Title: Arabidopsis thaliana UPM1 – S-adenosyl-L-methionine-dependent uroporphyrinogen III methyltransferase, chloroplastic

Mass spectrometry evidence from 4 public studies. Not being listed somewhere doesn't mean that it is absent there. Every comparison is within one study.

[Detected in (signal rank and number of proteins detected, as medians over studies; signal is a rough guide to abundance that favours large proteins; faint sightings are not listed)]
• seedling | no. 2800 of 4600 (2 studies, 1600 to 3900)

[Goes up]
• whole seedlings of Arabidopsis thaliana Col-0 grown 3 days in the dark | 72 h white light vs 0 h (etiolated) | 2.4× (n=3)

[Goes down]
• 8-day-old dark-grown seedlings of Arabidopsis thaliana | lon1-1 mutant vs wild type Col-0 | 1.9× (n=3)